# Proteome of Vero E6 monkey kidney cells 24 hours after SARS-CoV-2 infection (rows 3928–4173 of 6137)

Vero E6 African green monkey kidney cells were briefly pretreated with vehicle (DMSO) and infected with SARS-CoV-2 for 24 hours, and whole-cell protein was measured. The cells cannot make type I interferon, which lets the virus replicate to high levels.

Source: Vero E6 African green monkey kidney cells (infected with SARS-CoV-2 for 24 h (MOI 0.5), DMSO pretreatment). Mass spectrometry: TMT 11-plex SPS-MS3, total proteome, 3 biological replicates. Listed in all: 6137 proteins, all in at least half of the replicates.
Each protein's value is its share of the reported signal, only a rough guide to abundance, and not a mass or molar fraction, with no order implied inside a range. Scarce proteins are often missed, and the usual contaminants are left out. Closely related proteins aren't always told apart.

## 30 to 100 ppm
gene	protein name
A0A0D9QUG7	ATP synthase protein 8
A0A0D9QYG2	Metallothionein
A0A0D9QZM0	Aladin seven-bladed propeller domain-containing protein
A0A0D9RQC9	Protein kinase domain-containing protein
A0A0D9RT49	G-patch domain containing 2
A0A0D9RZY6	POM121 transmembrane nucleoporin C
A0A0D9S744	Nuclear factor I A
A0A0D9S913	40S ribosomal protein S27
A0A0D9SA02	Large ribosomal subunit protein bL32m
A0A0D9SC47	Calponin
A0A0D9SC59	PCI domain-containing protein
A0A0D9SCA7	M-phase phosphoprotein 6
A0A0D9SDI7	Uncharacterized protein
ABI1	Abl interactor 1
ACAA1	Acetyl-CoA acyltransferase 1
ACSS3	Acyl-CoA synthetase short chain family member 3
ADD3	Adducin 3
AKAP10	A-kinase anchoring protein 10
AKT2	Non-specific serine/threonine protein kinase
ALDOC	Fructose-bisphosphate aldolase
ANKRD54	Ankyrin repeat domain 54
APPBP2	Amyloid beta precursor protein binding protein 2
APRT	Adenine phosphoribosyltransferase
ARHGEF10	Rho guanine nucleotide exchange factor 10
ARL6IP4	ADP ribosylation factor like GTPase 6 interacting protein 4
ASCC3	Activating signal cointegrator 1 complex subunit 3
ATM	Serine-protein kinase ATM
ATP6AP2	ATPase H+ transporting accessory protein 2
ATXN7L3B	Ataxin 7 like 3B
AVL9	AVL9 cell migration associated
B2M	Beta-2-microglobulin
BABAM1	BRISC and BRCA1 A complex member 1
BMPR2	Receptor protein serine/threonine kinase
C16orf91	Chromosome 16 open reading frame 91
C18orf32	Chromosome 18 open reading frame 32
C1GALT1C1	C1GALT1 specific chaperone 1
CARNMT1	Carnosine N-methyltransferase 1
CDCA8	Cell division cycle associated 8
CDH2	Cadherin 2
CDK9	Cyclin dependent kinase 9
CDKN2C	Cyclin dependent kinase inhibitor 2C
CDS2	Phosphatidate cytidylyltransferase
CHEK1	Checkpoint kinase 1
CHERP	Calcium homeostasis endoplasmic reticulum protein
CLEC16A	C-type lectin domain containing 16A
CLU	Clusterin
COASY	Coenzyme A synthase
COBLL1	Cordon-bleu WH2 repeat protein like 1
COMMD4	COMM domain containing 4
CTPS2	CTP synthase
CWC25	CWC25 spliceosome associated protein homolog
CYB5R1	NADH-cytochrome b5 reductase
CZIB	CXXC motif containing zinc binding protein
DHX33	DEAH-box helicase 33
DHX38	DEAH-box helicase 38
DNTTIP1	Deoxynucleotidyltransferase terminal interacting protein 1
DPH2	2-(3-amino-3-carboxypropyl)histidine synthase subunit 2
DTD2	D-aminoacyl-tRNA deacylase 2
ECI2	Enoyl-CoA delta isomerase 2
EIF2B4	Eukaryotic translation initiation factor 2B subunit delta
EIF4A2	Eukaryotic translation initiation factor 4A2
ENDOD1	Endonuclease domain containing 1
ERBB2	Receptor protein-tyrosine kinase
ERI1	Exoribonuclease 1
F11R	F11 receptor
FBXL18	F-box and leucine rich repeat protein 18
FBXO7	F-box protein 7
FBXO9	F-box protein 9
FHL3	Four and a half LIM domains 3
FNDC3A	Fibronectin type III domain containing 3A
FOXK2	Forkhead box K2
FXN	Frataxin
FZD2	Frizzled class receptor 2
GAB1	GRB2 associated binding protein 1
GAR1	H/ACA ribonucleoprotein complex subunit
GATAD2A	GATA-type domain-containing protein
GGACT	Gamma-glutamylamine cyclotransferase
GLB1	Beta-galactosidase
GMEB2	Glucocorticoid modulatory element binding protein 2
GOLPH3L	Golgi phosphoprotein 3 like
GPATCH4	G-patch domain containing 4
GSPT2	G1 to S phase transition 2
GSTCD	Glutathione S-transferase C-terminal domain containing
GTF2H1	General transcription factor IIH subunit 1
GTF3C4	General transcription factor IIIC subunit 4
HDGFL3	HDGF like 3
HEATR6	HEAT repeat containing 6
HIKESHI	Heat shock protein nuclear import factor hikeshi
HSPA12A	Heat shock protein family A (Hsp70) member 12A
HSPA13	Heat shock protein family A (Hsp70) member 13
IER5	Immediate early response 5
IFT122	Intraflagellar transport 122
IFT140	Intraflagellar transport 140
INTS5	Integrator complex subunit 5
JMJD6	Jumonji domain containing 6, arginine demethylase and lysine hydroxylase
KAT8	Histone acetyltransferase
KDM5A	Lysine demethylase 5A
KIF3A	Kinesin-like protein
KMT2A	Histone-lysine N-methyltransferase
LDLR	Low density lipoprotein receptor
LENG8	Leukocyte receptor cluster member 8
LPCAT3	Lysophosphatidylcholine acyltransferase 3
LUM	Lumican
MCCC1	Methylcrotonoyl-CoA carboxylase 1
MCM3AP	Minichromosome maintenance complex component 3 associated protein
MEAF6	MYST/Esa1 associated factor 6
MED10	Mediator of RNA polymerase II transcription subunit 10
MED17	Mediator of RNA polymerase II transcription subunit 17
MFF	Mitochondrial fission factor
MGMT	O-6-methylguanine-DNA methyltransferase
MICAL1	Microtubule associated monooxygenase, calponin and LIM domain containing 1
MICALL2	MICAL like 2
MLF1	Myeloid leukemia factor 1
MRPL18	Mitochondrial ribosomal protein L18
MTCH1	Mitochondrial carrier 1
MTF2	Metal response element binding transcription factor 2
MTIF2	Mitochondrial translational initiation factor 2
MTO1	Mitochondrial tRNA translation optimization 1
MYO5B	Unconventional myosin-Vb
MZT1	Mitotic spindle organizing protein 1
NDUFB1	NADH dehydrogenase [ubiquinone] 1 beta subcomplex subunit 1
NEDD4L	NEDD4 like E3 ubiquitin protein ligase
NEIL2	Nei like DNA glycosylase 2
NEPRO	Nucleolus and neural progenitor protein
NFS1	Aminotran_5 domain-containing protein
NFXL1	Nuclear transcription factor, X-box binding like 1
NHP2	Ribonucloprotein
NHSL3	NHS like 3
NOA1	Nitric oxide associated 1
NRF1	Nuclear respiratory factor 1
NT5DC2	5'-nucleotidase domain containing 2
NUCB1	Nucleobindin 1
NUP35	Nucleoporin NUP53
NUP43	Nucleoporin 43
OSBPL6	Oxysterol-binding protein
OSBPL8	Oxysterol-binding protein
OSMR	Oncostatin M receptor
PALM	Paralemmin
PARG	Poly(ADP-ribose) glycohydrolase
PARP4	Poly [ADP-ribose] polymerase
PAXBP1	PAX3 and PAX7 binding protein 1
PCBD1	Pterin-4 alpha-carbinolamine dehydratase 1
PDXK	Pyridoxal kinase
PHYH	Phytanoyl-CoA 2-hydroxylase
PKN2	Protein kinase N2
PLPP1	Phospholipid phosphatase 1
PMM1	Phosphomannomutase
PMS2	PMS1 homolog 2, mismatch repair system component
PNPO	Pyridoxamine 5'-phosphate oxidase
POGZ	Pogo transposable element derived with ZNF domain
POLE4	DNA polymerase epsilon 4, accessory subunit
POLR3A	DNA-directed RNA polymerase subunit
PPOX	Protoporphyrinogen oxidase
PPP1R12C	Protein phosphatase 1 regulatory subunit
PPP1R37	Protein phosphatase 1 regulatory subunit 37
PPP1R9B	Protein phosphatase 1 regulatory subunit 9B
PRC1	Protein regulator of cytokinesis 1
PRCC	Proline rich mitotic checkpoint control factor
PRKAR2B	Protein kinase cAMP-dependent type II regulatory subunit beta
PRRC2B	Proline rich coiled-coil 2B
PTPN3	Tyrosine-protein phosphatase non-receptor type
RACGAP1	Rac GTPase activating protein 1
RALGAPB	Ral GTPase activating protein non-catalytic beta subunit
RANBP9	RAN binding protein 9
RANGRF	RAN guanine nucleotide release factor
RBFOX2	RNA binding protein fox-1 homolog 2
RBM12B	RNA binding motif protein 12B
RCOR1	REST corepressor 1
RDH13	Retinol dehydrogenase 13
RECQL4	RecQ like helicase 4
RECQL5	ATP-dependent DNA helicase
RELN	Reelin
RPP40	Ribonuclease P/MRP subunit p40
RRP7A	Ribosomal RNA processing 7 homolog A
SCAMP3	Secretory carrier-associated membrane protein
SDE2	SDE2 telomere maintenance homolog
SDHAF4	Succinate dehydrogenase complex assembly factor 4
SF3A3	Splicing factor 3a subunit 3
SFXN2	Sidoreflexin
SIAE	Sialic acid acetylesterase
SIK2	Salt inducible kinase 2
SIK3	SIK family kinase 3
SIPA1	Signal-induced proliferation-associated 1
SIRT1	Sirtuin 1
SKA1	Spindle and kinetochore associated complex subunit 1
SKA2	SKA2 domain-containing protein
SLC12A4	Solute carrier family 12 member 4
SLC44A2	Solute carrier family 44 member 2
SLC9A1	Sodium/hydrogen exchanger
SMYD4	SET and MYND domain containing 4
SNX30	Sorting nexin family member 30
SPECC1L	Sperm antigen with calponin homology and coiled-coil domains 1 like
SRPK2	SRSF protein kinase 2
SRSF6	Serine and arginine rich splicing factor 6
ST5	Suppression of tumorigenicity 5
STK38L	Non-specific serine/threonine protein kinase
STRADA	STE20 related adaptor alpha
STXBP5	Syntaxin binding protein 5
SVIL	HP domain-containing protein
TAGLN3	Transgelin
TANC1	Tetratricopeptide repeat, ankyrin repeat and coiled-coil containing 1
TBC1D10B	TBC1 domain family member 10B
TBC1D22B	TBC1 domain family member 22B
TENM3	Teneurin transmembrane protein 3
TFB1M	rRNA adenine N(6)-methyltransferase
TFE3	Transcription factor binding to IGHM enhancer 3
TFIP11	Tuftelin-interacting protein 11
TIMMDC1	Translocase of inner mitochondrial membrane domain containing 1
TMEM11	Transmembrane protein 11
TMEM120A	Transmembrane protein 120A
TMEM30A	Cell cycle control protein
TNFAIP2	TNF alpha induced protein 2
TNPO2	Transportin 2
TOMM6	Translocase of outer mitochondrial membrane 6
TRAPPC2L	Trafficking protein particle complex 2 like
TRIM24	Tripartite motif containing 24
TRIM4	Tripartite motif containing 4
TRIP6	Thyroid hormone receptor interactor 6
TRMT10A	tRNA methyltransferase 10A
TRMT12	tRNA methyltransferase 12 homolog
TSSC4	Tumor suppressing subtransferable candidate 4
TTC26	Tetratricopeptide repeat domain 26
TUT7	Terminal uridylyl transferase 7
TYMS	Thymidylate synthetase
UBE2Z	Ubiquitin conjugating enzyme E2 Z
UBXN4	UBX domain protein 4
UHRF1	Ubiquitin like with PHD and ring finger domains 1
UNC119	Unc-119 lipid binding chaperone
UNC93B1	Unc-93 homolog B1, TLR signaling regulator
URB2	URB2 ribosome biogenesis homolog
USP4	Ubiquitin carboxyl-terminal hydrolase
VANGL1	Vang-like protein
VAV2	Vav guanine nucleotide exchange factor 2
VKORC1L1	Vitamin K epoxide reductase complex subunit 1 like 1
VTI1B	Vesicle transport through interaction with t-SNAREs 1B
VWA8	von Willebrand factor A domain containing 8
WDR26	WD repeat domain 26
WDR3	WD repeat domain 3
WDR37	WD repeat domain 37
WDR73	WD repeat domain 73
WRAP53	WD repeat containing antisense to TP53
ZDHHC6	Palmitoyltransferase
ZFYVE1	Zinc finger FYVE-type containing 1
ZFYVE16	Zinc finger FYVE-type containing 16
ZMYM1	Zinc finger MYM-type containing 1
ZSCAN18	Zinc finger and SCAN domain containing 18